**Proteus mirabilis Aspartate--tRNA ligase (aspS) [B4ETP3]**

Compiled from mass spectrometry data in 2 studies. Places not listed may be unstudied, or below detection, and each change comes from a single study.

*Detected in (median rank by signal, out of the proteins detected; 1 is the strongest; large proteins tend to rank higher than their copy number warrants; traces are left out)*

* cultured cells: rank 86 of 1700 (1 study)
* biofilm (Proteus mirabilis with Enterococcus faecalis): rank 1200 of 5000 (1 study)
* biofilm (Proteus mirabilis with Escherichia coli): rank 1200 of 5300 (1 study)
* biofilm (Proteus mirabilis with Escherichia coli with Enterococcus faecalis): rank 1300 of 5700 (1 study)